Drosophila melanogaster Ts, Thymidylate synthase [O76511]

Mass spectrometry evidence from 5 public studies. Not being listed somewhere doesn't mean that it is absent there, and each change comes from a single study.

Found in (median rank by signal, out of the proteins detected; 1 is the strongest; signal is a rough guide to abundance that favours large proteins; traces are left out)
* preblastoderm embryo extract  rank 510 of 2500 (1 study)
* S2R+ cells  rank 840 of 4200 (1 study)
* S2 cells  rank 770 of 1400 (1 study)
* S2 cells (Drosophila melanogaster with Cricket paralysis virus)  rank 770 of 1400 (1 study)
* prepupa  rank 2700 of 6900 (1 study)
* larva  rank 2600 of 5000 (1 study)

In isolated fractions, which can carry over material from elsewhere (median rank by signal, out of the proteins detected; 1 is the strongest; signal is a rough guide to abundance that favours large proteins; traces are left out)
* L2-4 cells, cytoplasm  rank 700 of 3300 (1 study)
* L2-4 cells, membranes  rank 860 of 3900 (1 study)